# PF3D7_1464200 (Zinc finger protein, putative) in Plasmodium falciparum

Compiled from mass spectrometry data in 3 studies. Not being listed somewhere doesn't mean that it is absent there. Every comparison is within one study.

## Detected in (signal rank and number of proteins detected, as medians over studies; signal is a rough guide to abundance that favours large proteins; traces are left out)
cultured cells  no. 2000 of 3800 (2 studies)
gametocytes  no. 2300 of 4300 (1 study)
asexual blood stage (Plasmodium falciparum with Homo sapiens)  no. 3400 of 5900 (1 study)